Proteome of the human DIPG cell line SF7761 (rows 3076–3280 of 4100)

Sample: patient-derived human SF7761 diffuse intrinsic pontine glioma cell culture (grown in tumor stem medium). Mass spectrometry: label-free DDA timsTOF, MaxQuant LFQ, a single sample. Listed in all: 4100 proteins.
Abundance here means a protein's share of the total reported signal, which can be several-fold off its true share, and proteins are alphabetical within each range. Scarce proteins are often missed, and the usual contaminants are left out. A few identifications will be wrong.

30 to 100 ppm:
  AARS2, Alanine--tRNA ligase, mitochondrial
  ACOT9, Acyl-coenzyme A thioesterase 9, mitochondrial
  ACP6, Lysophosphatidic acid phosphatase type 6
  ADGRL3, Adhesion G protein-coupled receptor L3
  AFG2A, ATPase family gene 2 protein homolog A
  AIDA, Axin interactor, dorsalization-associated protein
  AMFR, E3 ubiquitin-protein ligase AMFR
  ANKLE2, Ankyrin repeat and LEM domain-containing protein 2
  ANTXR2, Anthrax toxin receptor 2
  ARFGAP2, ADP-ribosylation factor GTPase-activating protein 2
  ARFGAP3, ADP-ribosylation factor GTPase-activating protein 3
  ARFIP2, Arfaptin-2
  ARMC8, Armadillo repeat-containing protein 8
  ARMC9, LisH domain-containing protein ARMC9
  ARMT1, Damage-control phosphatase ARMT1
  ATG5, Autophagy protein 5
  ATG7, Ubiquitin-like modifier-activating enzyme ATG7
  BCKDK, Branched-chain alpha-ketoacid dehydrogenase kinase
  BDH1, D-beta-hydroxybutyrate dehydrogenase, mitochondrial
  BIRC6, Dual E2 ubiquitin-conjugating enzyme/E3 ubiquitin-protein ligase BIRC6
  BRCC3, Lys-63-specific deubiquitinase BRCC36
  BRD2, Bromodomain-containing protein 2
  BRINP2, BMP/retinoic acid-inducible neural-specific protein 2
  BTAF1, TATA-binding protein-associated factor 172
  BYSL, Bystin
  C1orf198, Uncharacterized protein C1orf198
  CAMK1, Calcium/calmodulin-dependent protein kinase type 1
  CASP3, Caspase-3
  CASTOR2, Cytosolic arginine sensor for mTORC1 subunit 2
  CCDC88A, Girdin
  CCZ1/CCZ1B, Vacuolar fusion protein CCZ1 homolog
  CD109, CD109 antigen
  CDK9, Cyclin-dependent kinase 9
  CHD7, Chromodomain-helicase-DNA-binding protein 7
  CHI3L1, Chitinase-3-like protein 1
  CIAO1, Probable cytosolic iron-sulfur protein assembly protein CIAO1
  CLN5, Bis(monoacylglycero)phosphate synthase CLN5
  CNOT2, CCR4-NOT transcription complex subunit 2
  COQ8B, Atypical kinase COQ8B, mitochondrial
  CORO1A, Coronin-1A
  COX7A2L, Cytochrome c oxidase subunit 7A2-like, mitochondrial
  CPM, Carboxypeptidase M
  CRABP1, Cellular retinoic acid-binding protein 1
  CRNKL1, Crooked neck-like protein 1
  CTNND2, Catenin delta-2
  DCHS1, Protocadherin-16
  DENND4C, DENN domain-containing protein 4C
  DHRS4, Dehydrogenase/reductase SDR family member 4
  DHX30, ATP-dependent RNA helicase DHX30
  DIABLO, Diablo IAP-binding mitochondrial protein
  DNAJA2, DnaJ homolog subfamily A member 2
  DNAJB2, DnaJ homolog subfamily B member 2
  DNAJC17, DnaJ homolog subfamily C member 17
  DPH5, Diphthine methyl ester synthase
  DPP9, Dipeptidyl peptidase 9
  DUS3L, tRNA-dihydrouridine(47) synthase [NAD(P)(+)]-like
  EFHD2, EF-hand domain-containing protein D2
  EIF1/EIF1B, Eukaryotic translation initiation factor 1
  EIF2B3, Translation initiation factor eIF2B subunit gamma
  ELAVL2, ELAV-like protein 2
  EMC8, ER membrane protein complex subunit 8
  EPHB1, Ephrin type-B receptor 1
  EPHB2, Ephrin type-B receptor 2
  EPS15L1, Epidermal growth factor receptor substrate 15-like 1
  EPS8, Epidermal growth factor receptor kinase substrate 8
  ERG28, Ergosterol biosynthetic protein 28 homolog
  ERO1B, ERO1-like protein beta
  EXOC7, Exocyst complex component 7
  FAM20B, Glycosaminoglycan xylosylkinase
  FBXL18, F-box/LRR-repeat protein 18
  FREM2, FRAS1-related extracellular matrix protein 2
  FXR2, RNA-binding protein FXR2
  GALM, Galactose mutarotase
  GALNT11, Polypeptide N-acetylgalactosaminyltransferase 11
  GAS7, Growth arrest-specific protein 7
  GCLM, Glutamate--cysteine ligase regulatory subunit
  GDAP1, Ganglioside-induced differentiation-associated protein 1
  GFM2, Ribosome-releasing factor 2, mitochondrial
  GGA1, ADP-ribosylation factor-binding protein GGA1
  GLA, Alpha-galactosidase A
  GTF3C2, General transcription factor 3C polypeptide 2
  HARS2, Histidine--tRNA ligase, mitochondrial
  HCCS, Holocytochrome c-type synthase
  HDAC6, Protein deacetylase HDAC6
  HDDC2, 5'-deoxynucleotidase HDDC2
  HINT3, Adenosine 5'-monophosphoramidase HINT3
  IGSF3, Immunoglobulin superfamily member 3
  INTS4, Integrator complex subunit 4
  INTS5, Integrator complex subunit 5
  IQSEC1, IQ motif and SEC7 domain-containing protein 1
  ITPR3, Inositol 1,4,5-trisphosphate-gated calcium channel ITPR3
  KBTBD2, Kelch repeat and BTB domain-containing protein 2
  KIF2A, Kinesin-like protein KIF2A
  KPNA4, Importin subunit alpha-3
  LAMA4, Laminin subunit alpha-4
  LAMB2, Laminin subunit beta-2
  LEMD3, Inner nuclear membrane protein Man1
  LIX1L, LIX1-like protein
  MAD1L1, Mitotic spindle assembly checkpoint protein MAD1
  MANBA, Beta-mannosidase
  MED23, Mediator of RNA polymerase II transcription subunit 23
  MED4, Mediator of RNA polymerase II transcription subunit 4
  METTL1, tRNA (guanine-N(7)-)-methyltransferase
  MFN1, Mitofusin-1
  MMTAG2, Multiple myeloma tumor-associated protein 2
  MPG, DNA-3-methyladenine glycosylase
  MRPL30, Large ribosomal subunit protein uL30m
  MRPL43, Large ribosomal subunit protein mL43
  MRPL48, Large ribosomal subunit protein mL48
  MRPS14, Small ribosomal subunit protein uS14m
  MRPS17, Small ribosomal subunit protein uS17m
  MRPS21, Small ribosomal subunit protein bS21m
  MTIF2, Translation initiation factor IF-2, mitochondrial
  MTMR2, Phosphatidylinositol-3,5-bisphosphate 3-phosphatase MTMR2
  MYO1C, Unconventional myosin-Ic
  NAXD, ATP-dependent (S)-NAD(P)H-hydrate dehydratase
  NDUFA7, NADH dehydrogenase [ubiquinone] 1 alpha subcomplex subunit 7
  NDUFAB1, Acyl carrier protein, mitochondrial
  NHERF1, Na(+)/H(+) exchange regulatory cofactor NHE-RF1
  NHLRC3, NHL repeat-containing protein 3
  NHSL1, NHS-like protein 1
  NRM, Nurim
  NT5C3A, Cytosolic 5'-nucleotidase 3A
  ORC4, Origin recognition complex subunit 4
  OSBPL11, Oxysterol-binding protein-related protein 11
  PARD3, Partitioning defective 3 homolog
  PARL, Presenilin-associated rhomboid-like protein, mitochondrial
  PARN, Poly(A)-specific ribonuclease PARN
  PCDH7, Protocadherin-7
  PDE1C, Dual specificity calcium/calmodulin-dependent 3',5'-cyclic nucleotide phosphodiesterase 1C
  PDXP, Chronophin
  PEX19, Peroxisomal biogenesis factor 19
  PFDN5, Prefoldin subunit 5
  PFKFB2, 6-phosphofructo-2-kinase/fructose-2,6-bisphosphatase 2
  PHC2, Polyhomeotic-like protein 2
  PIAS2, E3 SUMO-protein ligase PIAS2
  PIK3R4, Phosphoinositide 3-kinase regulatory subunit 4
  PKN2, Serine/threonine-protein kinase N2
  PLAT, Tissue-type plasminogen activator
  POLR3A, DNA-directed RNA polymerase III subunit RPC1
  PPP1R12A, Protein phosphatase 1 regulatory subunit 12A
  PPP6R2, Serine/threonine-protein phosphatase 6 regulatory subunit 2
  PRIM2, DNA primase large subunit
  PRRC2B, Protein PRRC2B
  PSMD9, 26S proteasome non-ATPase regulatory subunit 9
  PSMG4, Proteasome assembly chaperone 4
  PTPN12, Tyrosine-protein phosphatase non-receptor type 12
  PYM1, Partner of Y14 and mago
  QNG1, Queuosine 5'-phosphate N-glycosylase/hydrolase
  QRSL1, Glutamyl-tRNA(Gln) amidotransferase subunit A, mitochondrial
  RAB18, Ras-related protein Rab-18
  RABGGTB, Geranylgeranyl transferase type-2 subunit beta
  RAI14, Ankycorbin
  RANBP6, Ran-binding protein 6
  RANBP9, Ran-binding protein 9
  RAP2B, Ras-related protein Rap-2b
  RAP2C, Ras-related protein Rap-2c
  RBM22, Pre-mRNA-splicing factor RBM22
  RBM42, RNA-binding protein 42
  RGL2, Ral guanine nucleotide dissociation stimulator-like 2
  RNF213, E3 ubiquitin-protein ligase RNF213
  RPAP3, RNA polymerase II-associated protein 3
  RRAS, Ras-related protein R-Ras
  RTCA, RNA 3'-terminal phosphate cyclase
  RUFY1, RUN and FYVE domain-containing protein 1
  SENP3, Sentrin-specific protease 3
  SHTN1, Shootin-1
  SLC12A2, Solute carrier family 12 member 2
  SLC23A2, Solute carrier family 23 member 2
  SLC25A18, Mitochondrial glutamate carrier 2
  SLC39A6, Zinc transporter ZIP6
  SMARCA2, SWI/SNF-related matrix-associated actin-dependent regulator of chromatin subfamily A member 2
  SORBS3, Vinexin
  SPRYD4, SPRY domain-containing protein 4
  STAMBP, STAM-binding protein
  SUPT6H, Transcription elongation factor SPT6
  TBC1D10B, TBC1 domain family member 10B
  TMEM223, Transmembrane protein 223
  TP53BP2, Apoptosis-stimulating of p53 protein 2
  TRIM22, E3 ubiquitin-protein ligase TRIM22
  TRIM9, E3 ubiquitin-protein ligase TRIM9
  TRIO, Triple functional domain protein
  TRMT10C, tRNA methyltransferase 10 homolog C
  TRNT1, CCA tRNA nucleotidyltransferase 1, mitochondrial
  TSPAN14, Tetraspanin-14
  TUBA1C, Tubulin alpha-1C chain
  UQCC2, Ubiquinol-cytochrome c reductase complex assembly factor 2
  USP8, Ubiquitin carboxyl-terminal hydrolase 8
  VEZF1, Vascular endothelial zinc finger 1
  VLDLR, Very low-density lipoprotein receptor
  VPS11, Vacuolar protein sorting-associated protein 11 homolog
  VPS18, Vacuolar protein sorting-associated protein 18 homolog
  VPS28, Vacuolar protein sorting-associated protein 28 homolog
  VPS50, Syndetin
  VTI1B, Vesicle transport through interaction with t-SNAREs homolog 1B
  WASHC2A/WASHC2C, WASH complex subunit 2A
  WDR33, pre-mRNA 3' end processing protein WDR33
  XIAP, E3 ubiquitin-protein ligase XIAP
  YIF1B, Protein YIF1B
  YY1, Transcriptional repressor protein YY1
  ZFP36L2, mRNA decay activator protein ZFP36L2
  ZFR, Zinc finger RNA-binding protein
  ZMYM3, Zinc finger MYM-type protein 3
  ZNF787, Zinc finger protein 787

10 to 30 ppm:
  ADAM10, Disintegrin and metalloproteinase domain-containing protein 10